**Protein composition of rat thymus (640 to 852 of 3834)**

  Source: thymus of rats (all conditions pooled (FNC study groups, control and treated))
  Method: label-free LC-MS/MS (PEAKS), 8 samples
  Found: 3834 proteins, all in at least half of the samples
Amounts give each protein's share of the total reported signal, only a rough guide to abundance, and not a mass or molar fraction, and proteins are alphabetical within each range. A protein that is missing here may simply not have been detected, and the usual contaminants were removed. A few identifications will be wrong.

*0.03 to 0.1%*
gene	protein
Akr7a2	Aflatoxin B1 aldehyde reductase member 2
Apex1	DNA repair nuclease/redox regulator APEX1
Cndp2	Cytosolic non-specific dipeptidase
Dlat	Dihydrolipoyllysine-residue acetyltransferase component of pyruvate dehydrogenase complex, mitochondrial
Fgg	Fibrinogen gamma chain
Ilf3	Interleukin enhancer-binding factor 3
Lmnb2	Lamin B2
Plaa	Phospholipase A-2-activating protein
Prkar1a	cAMP-dependent protein kinase type I-alpha regulatory subunit
Psmd13	26S proteasome non-ATPase regulatory subunit 13
Rps25l3	40S ribosomal protein S25
Sh3bgrl	SH3 domain-binding glutamic acid-rich-like protein
Smarca4	Transcription activator BRG1

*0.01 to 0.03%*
gene_name	name
Abcf1	ATP-binding cassette sub-family F member 1
Abracl	ABRA C-terminal-like protein
Add3	Gamma-adducin
Adk	Adenosine kinase
Adss	Adenylosuccinate synthetase isozyme 2
Aga	N(4)-(Beta-N-acetylglucosaminyl)-L-asparaginase
Ahcy	Adenosylhomocysteinase
Ahsa1	Activator of Hsp90 ATPase activity 1
Aimp1	Aminoacyl tRNA synthetase complex-interacting multifunctional protein 1
Aldh6a1	Methylmalonate-semialdehyde/malonate-semialdehyde dehydrogenase [acylating], mitochondrial
Anxa4	Annexin
Ap1b1	AP complex subunit beta
Ap2a1	AP-2 complex subunit alpha
Ap2m1	AP-2 complex subunit mu
Apoe	Apolipoprotein E
Arhgap1	Rho GTPase-activating protein 1
Arid1a	AT-rich interaction domain 1A
Arid2	AT-rich interaction domain 2
Ash2l	ASH2-like histone lysine methyltransferase complex subunit
Atp5mg	ATP synthase F(0) complex subunit g, mitochondrial
Atxn2l	Ataxin 2-like
Bcl11b	BAF chromatin-remodeling complex subunit BCL11B
Cacybp	Calcyclin-binding protein
Calm3	Calmodulin-3
Camk4	Calcium/calmodulin-dependent protein kinase type IV
Capn1	Calpain-1 catalytic subunit
Caprin1	Caprin-1
Cbl	E3 ubiquitin-protein ligase CBL
Cbx1	Chromobox 1
Cbx3	Chromobox 3
Cbx5	Cbx5 protein
Ccar1	Cell division cycle and apoptosis regulator 1
Cd6	CD6 antigen isoform CRA_b
Cdc5l	Cell division cycle 5-like protein
Cdv3	Protein CDV3 homolog
Chordc1	Cysteine and histidine-rich domain-containing protein 1
Cnot1	CCR4-NOT transcription complex subunit 1
Cope	Coatomer subunit epsilon
Copg1	Coatomer subunit gamma-1
Cops2	COP9 signalosome complex subunit 2
Cotl1	Coactosin-like protein
Crip2	Cysteine-rich protein 2
Csnk2b	Casein kinase II subunit beta
Ctsa	Carboxypeptidase
Ctsc	Dipeptidyl peptidase 1
Ctsl	Procathepsin L
Dctn2	Dynactin subunit 2
Ddx39a	ATP-dependent RNA helicase DDX39A
Ddx46	Probable ATP-dependent RNA helicase DDX46
Dek	Protein DEK
Dgkz	Diacylglycerol kinase
Dnaja2	DnaJ (Hsp40) homolog subfamily A member 2
Dntt	DNA nucleotidylexotransferase
Dtymk	dTMP kinase
Dut	Deoxyuridine 5'-triphosphate nucleotidohydrolase
Edc4	Enhancer of mRNA-decapping protein 4
Efhd2	EF-hand domain-containing protein D2
Eif2a	Eukaryotic translation initiation factor 2A
Eif2s1	Eukaryotic translation initiation factor 2 subunit 1
Eif3e	Eukaryotic translation initiation factor 3 subunit E
Eif3m	Eukaryotic translation initiation factor 3 subunit M
Eif5b	Eukaryotic translation initiation factor 5B
Elmo1	Engulfment and cell motility 1
Elp3	Elongator complex protein 3
Emb	Embigin
Etf1	Eukaryotic peptide chain release factor subunit 1
Etfb	Electron transfer flavoprotein subunit beta
Fam120a	Family with sequence similarity 120A
Fbn1	Fibrillin 1
Fkbp5	Peptidylprolyl isomerase
Flnb	Filamin B
Gars1	Glycine--tRNA ligase
Gart	Trifunctional purine biosynthetic protein adenosine-3
Gatad2b	GATA zinc finger domain-containing 2B
Gcn1	GCN1 activator of EIF2AK4
Gdi1	Rab GDP dissociation inhibitor alpha
Gimap7	GIMAP7
Glo1	Lactoylglutathione lyase
Glod4	Glyoxalase domain-containing protein 4
Glrx3	Glutaredoxin-3
Gnai3	Guanine nucleotide binding protein alpha inhibiting 3
Gnb1	Guanine nucleotide-binding protein G(I)/G(S)/G(T) subunit beta-1
Gpx1	Glutathione peroxidase
Gsr	Glutathione-disulfide reductase
Gstm1	Glutathione S-transferase Mu 1
Gtpbp1	GTP-binding protein 1
H2afx	Histone H2A
H3-3b	Histone H3.3
Hat1	Histone acetyltransferase type B catalytic subunit
Hba-a3	Alpha globin
Hdac2	Histone deacetylase 2
Hibadh	3-hydroxyisobutyrate dehydrogenase, mitochondrial
Hist1h1c	H1.2 linker histone cluster member
Hist1h1d	H1.3 linker histone cluster member
Hnrnpa2b1	Heterogeneous nuclear ribonucleoproteins A2/B1
Huwe1	HECT-type E3 ubiquitin transferase
Iars	Isoleucyl-tRNA synthetase
Idh1	Isocitrate dehydrogenase [NADP] cytoplasmic
Idh3B	Isocitrate dehydrogenase [NAD] subunit beta, mitochondrial
Igh-1a	Ig gamma-2B chain C region
Kcnab2	Voltage-gated potassium channel subunit beta-2
Kif5b	Kinesin-1 heavy chain
Lgals3bp	Galectin-3-binding protein
Lman2	Lectin mannose-binding 2
LOC100359600	Importin subunit alpha
LOC100911727	DNA ligase
LOC103694865	TATA-binding protein-associated factor 2N-like
Lpxn	Leupaxin
Luc7l2	LUC7-like 2 (S. cerevisiae)
Lum	Lumican
Lypla2	Acyl-protein thioesterase 2
M0R7E6	Arsenite-resistance protein 2
Mars	Methionine--tRNA ligase cytoplasmic
Mthfd1l	Formyltetrahydrofolate synthetase
Naga	Alpha-N-acetylgalactosaminidase
Nans	N-acetylneuraminate synthase
Nap1l1	Nucleosome assembly protein 1-like 1
Nap1l4	Nucleosome assembly protein 1-like 4
Ncbp1	Nuclear cap-binding protein subunit 1
Nckap1l	NCK associated protein 1 like (Predicted)
Ndufa4	NDUFA4 mitochondrial complex-associated
Nnt	Proton-translocating NAD(P)(+) transhydrogenase
Npm1	Nucleophosmin
Nudc	Nuclear migration protein nudC
Oat	Ornithine aminotransferase, mitochondrial
Oxct1	Succinyl-CoA:3-ketoacid coenzyme A transferase 1, mitochondrial
P56571	ES1 protein homolog, mitochondrial
Pak2	Serine/threonine-protein kinase PAK 2
Parvg	Parvin gamma
Pcyox1	Prenylcysteine oxidase 1
Pdhb	Pyruvate dehydrogenase E1 component subunit beta
Pdxk	Pyridoxal kinase
Phf5a	Ac2-246
Plec	Plectin
Polr2b	DNA-directed RNA polymerase subunit beta
Ppp6c	Serine/threonine-protein phosphatase 6 catalytic subunit
Prdx5	Peroxiredoxin-5
Prps1	Ribose-phosphate pyrophosphokinase 1
Psmd7	Proteasome (Prosome macropain) 26S subunit non-ATPase 7 (Predicted)
Ptpa	Serine/threonine-protein phosphatase 2A activator
Puf60	60 kDa poly(U)-binding-splicing factor
Q31270	Rat MHC RT1 class II E-beta chain
Qdpr	Dihydropteridine reductase
Rab7a	Ras-related protein Rab-7a
Rac1	Ras-related C3 botulinum toxin substrate 1
Rad21	RAD21 cohesin complex component
Rae1	mRNA export factor
Rangap1	RAN GTPase-activating protein 1
Rbm8a	RNA-binding protein 8A
Rhoa	Transforming protein RhoA
Rnaseh2a	Ribonuclease H2 subunit A
Rnaseh2b	Ribonuclease H2 subunit B
Rpl24	60S ribosomal protein L24
Rpl36	60S ribosomal protein L36
Rpn2	Dolichyl-diphosphooligosaccharide--protein glycosyltransferase subunit 2
Rps27a	40S ribosomal protein S27a
Rps29	Small ribosomal subunit protein uS14
Rrbp1	Ribosome-binding protein 1
S100a11	Protein S100-A11
Sash3	SAM and SH3 domain-containing 3
Sec13	Protein SEC13 homolog
Septin11	Septin-11
Serpinb1a	Leukocyte elastase inhibitor A
Serpinh1	Collagen-binding protein
Sf3a3	Splicing factor 3a subunit 3
Sf3b5	Splicing factor 3B subunit 5
Slc25a4	ADP/ATP translocase 1
Smarcc2	SWI/SNF-related matrix-associated actin-dependent regulator of chromatin subfamily c member 2
Smarcd2	SWI/SNF-related matrix-associated actin-dependent regulator of chromatin subfamily D member 2
Snrnp40	Small nuclear ribonucleoprotein U5 subunit 40
Snrpc	U1 small nuclear ribonucleoprotein C
Snx1	Sorting nexin-1
Sord	Sorbitol dehydrogenase
Sri	LOC683667 protein
Srsf2	Serine/arginine-rich splicing factor 2
Tars	Threonyl-tRNA synthetase
Tcea1	Transcription elongation factor A protein 1
Tcerg1	Transcription elongation regulator 1
Tcof1	Treacle ribosome biogenesis factor 1
Thop1	Thimet oligopeptidase
Tmed10	Transmembrane emp24 domain-containing protein 10
Tpm3	Tropomyosin alpha-3 chain
Trap1	Heat shock protein 75 kDa, mitochondrial
Tsta3	GDP-4-keto-6-deoxy-D-mannose-3 5-epimerase-4-reductase
Ttll12	Tubulin tyrosine ligase-like 12
Twf2	Protein tyrosine kinase 9-like (A6-related protein) (Predicted) isoform CRA_b
Ube2d2	Ubiquitin-conjugating enzyme E2 D2
Ugp2	UTP--glucose-1-phosphate uridylyltransferase
Uso1	General vesicular transport factor p115
Vdac2	Non-selective voltage-gated ion channel VDAC2
Vps29	Vacuolar protein sorting-associated protein 29
Vrk1	VRK serine/threonine kinase 1
Vwa5a	von Willebrand factor A domain-containing protein 5A
Wdr5	WD repeat-containing protein 5
Xrcc6	ATP-dependent DNA helicase 2 subunit 1
Yars1	Tyrosine--tRNA ligase, cytoplasmic
Ywhag	14-3-3 protein gamma
Ywhah	14-3-3 protein eta
Zfp207	RCG33491 isoform CRA_b
Zyx	Zyxin